**TCDM_05802 – Outer dynein arm docking complex protein in Trypanosoma cruzi**

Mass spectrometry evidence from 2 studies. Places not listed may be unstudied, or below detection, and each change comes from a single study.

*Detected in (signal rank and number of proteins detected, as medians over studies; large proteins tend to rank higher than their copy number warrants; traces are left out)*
cultured cells  no. 1500 of 3400 (2 studies, 1100 to 2000)
cultured cells (Trypanosoma cruzi with Rattus norvegicus)  no. 1700 of 3100 (1 study)

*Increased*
metacyclic trypomastigotes vs epimastigotes — Trypanosoma cruzi Sylvio X10 metacyclic trypomastigotes purified from culture vs Trypanosoma cruzi Sylvio X10 epimastigotes from axenic culture — 4.2× (n=4)
cell-derived trypomastigotes vs epimastigotes — Trypanosoma cruzi Sylvio X10 cell culture-derived trypomastigotes from infected H9-C2 cardiomyocyte cultures vs Trypanosoma cruzi Sylvio X10 epimastigotes from axenic culture — 2.9× (n=4)